**Gjb1 Gap junction beta-1 protein in Mus musculus [P28230]**

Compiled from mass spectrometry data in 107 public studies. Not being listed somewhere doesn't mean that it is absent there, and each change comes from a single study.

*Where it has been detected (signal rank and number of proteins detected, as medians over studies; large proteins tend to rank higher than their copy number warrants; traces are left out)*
gastric epithelial cells; no. 1200 of 4400 (1 study)
liver; no. 1400 of 5000 (80 studies, middle half 1100 to 2100)
sciatic nerve; no. 1600 of 6700 (4 studies, 1400 to 1900)
hepatocytes; no. 2100 of 6600 (3 studies, 1300 to 3800)
pancreas; no. 2300 of 7400 (2 studies, 1800 to 2900)
dorsal root ganglion; no. 2900 of 7900 (3 studies, 1200 to 3200)
stomach; no. 3200 of 7400 (2 studies, 1900 to 4600)
kidney; no. 5200 of 11000 (1 study)
cerebellum; no. 4400 of 6600 (3 studies, 3700 to 4400)
forebrain; no. 5000 of 7600 (1 study)
brain; no. 5000 of 7500 (6 studies, 2900 to 6100)
thalamus; no. 5500 of 8800 (1 study)
striatum; no. 5700 of 8800 (1 study)

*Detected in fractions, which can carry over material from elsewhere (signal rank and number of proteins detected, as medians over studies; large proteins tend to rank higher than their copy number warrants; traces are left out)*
brain, myelin; no. 320 of 1600 (1 study)
liver, mitochondria; no. 500 of 2000 (1 study)
brain and spinal cord, myelin; no. 760 of 4400 (1 study)
liver, membranes; no. 680 of 2400 (1 study)
liver, nuclear extract; no. 1200 of 6500 (1 study)

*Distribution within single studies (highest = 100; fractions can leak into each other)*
liver 100, brain 19, kidney 8
liver 100, kidney 24, brain 18
liver 100, stomach 66, brain 18
sciatic nerve 100, dorsal spinal cord 46, dorsal root ganglion 35

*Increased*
wild-type Citrobacter rodentium infection vs uninfected, in intestinal epithelial cells isolated from the colon of mice: 2.1× (n=2)
DEN-induced tumor vs nontumor tissue of DEN-treated mice, in mitochondria isolated from liver of adult C3H/HeJ mice: 1.7× (n=9)

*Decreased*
CCl4 vs olive oil control, in liver of male C57BL/6 mice: 1.5× (n=3)
liver-specific Lonp1 knockout vs wild type, in liver of mice: 2.4× (n=3)
long-acting glucagon analogue vs vehicle, chow diet, in liver of mice: 1.6× (n=4)
partial hepatectomy vs control, in liver of mice: 2.5× (n=7)
cerulein-induced acute pancreatitis vs sham, in pancreas of mice: 2.4× (n=6)
24 h 2D culture of primary hepatocytes vs whole liver, in primary hepatocytes isolated from liver of adult male C57BL/6NTac mice and 2D-cultured vs liver of adult male C57BL/6NTac mice: quantified only in Liver (n=8)
spared nerve injury vs sham surgery, 14 days after, in sciatic nerve of 4-week-old male mice: 1.8× (n=6)
high-pain neuromas vs uninjured intact nerves, in sciatic nerve tissue of adult mice: 1.3× (n=6)
dietary restriction vs ad libitum feeding, in small intestinal crypts of young mice: 1.7× (n=4)

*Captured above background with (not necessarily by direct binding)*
PSD95-TurboID in stratum oriens vs control TurboID, in biotinylated proteins captured from hippocampal CA1 of mice: quantified only in Stratum oriens (n=4)

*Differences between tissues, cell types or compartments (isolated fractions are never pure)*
kidney vs brain, in Mus musculus: 2.4× lower (n=2)
kidney vs brain, in Mus musculus: 1.4× higher (n=2)
kidney vs liver, ZT4, in Mus musculus nuclear extract: 21× lower (n=3)
kidney vs liver, ZT7, in Mus musculus nuclear extract: 49× lower (n=3)
kidney vs liver, ZT10, in Mus musculus nuclear extract: 21× lower (n=3)
liver vs brain, in Mus musculus: 5.4× higher (n=2)
liver vs brain, in Mus musculus: 5.6× higher (n=2)
lung vs liver, ZT7, in Mus musculus nuclear extract: quantified only in Liver ZT7 (n=3)
lung vs liver, ZT10, in Mus musculus nuclear extract: quantified only in Liver ZT10 (n=3)

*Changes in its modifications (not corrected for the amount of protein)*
S229 phosphorylation (P28230): hepatocyte-specific Lkb1 knockout vs wild type, refed state, in liver of adult male mice refed for 4 h after an 18 h fast: 3.9× lower (n=3)
S240 phosphorylation (P28230): long-acting glucagon analogue vs vehicle, chow diet, in liver of mice: 5.1× lower (n=4)
S266 phosphorylation (P28230): long-acting glucagon analogue vs vehicle, chow diet, in liver of mice: 7.6× lower (n=4)
S266 phosphorylation (P28230): long-acting glucagon analogue vs vehicle, wild type on high-fat diet, in liver of mice: 4.7× lower (n=4)